**PE 18:1_22:0**

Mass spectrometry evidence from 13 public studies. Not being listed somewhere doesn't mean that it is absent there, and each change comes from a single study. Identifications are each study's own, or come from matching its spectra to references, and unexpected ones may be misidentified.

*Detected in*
MIA PaCa-2 cells (Homo sapiens)	3 studies
PANC-1 cells (Homo sapiens)	2 studies
liver (Mus musculus)	2 studies
Abram cells (Canis lupus familiaris)	1 study
Angus cells (Canis lupus familiaris)	1 study
Bliley cells (Canis lupus familiaris)	1 study
C2 cells (Canis lupus familiaris)	1 study
CML10C2 cells (Canis lupus familiaris)	1 study
CML6M cells (Canis lupus familiaris)	1 study
CMT12 cells (Canis lupus familiaris)	1 study
CMT27 cells (Canis lupus familiaris)	1 study
CTAC cells (Canis lupus familiaris)	1 study
Cindy-HSA cells (Canis lupus familiaris)	1 study
D17 cells (Canis lupus familiaris)	1 study
DH82 cells (Canis lupus familiaris)	1 study
Den-HSA cells (Canis lupus familiaris)	1 study
Gracie cells (Canis lupus familiaris)	1 study
HMPOS cells (Canis lupus familiaris)	1 study
Jones cells (Canis lupus familiaris)	1 study
McKinley cells (Canis lupus familiaris)	1 study
Moresco cells (Canis lupus familiaris)	1 study
Nike cells (Canis lupus familiaris)	1 study
OS24 cells (Canis lupus familiaris)	1 study
OSA8 cells (Canis lupus familiaris)	1 study
PARKS cells (Canis lupus familiaris)	1 study
SB cells (Canis lupus familiaris)	1 study
STSA-1 cells (Canis lupus familiaris)	1 study
Tyler1 cells (Canis lupus familiaris)	1 study
Tyler2 cells (Canis lupus familiaris)	1 study
Yamane cells (Canis lupus familiaris)	1 study
A375 cells (Homo sapiens)	1 study
U2OS cells (Homo sapiens)	1 study
A549 cells (Homo sapiens)	1 study
Hep3B cells (Homo sapiens)	1 study
RCC4 cells (Homo sapiens)	1 study
brain (Mesocricetus auratus)	1 study
liver tumor (Mus musculus)	1 study
lung (Rattus norvegicus)	1 study

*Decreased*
vemurafenib-resistant vs parental — human A375 melanoma cells — 2-fold (n=4)
ranolazine vs no ranolazine, in vemurafenib-resistant cells — human A375 melanoma cells — 1.7-fold (n=4)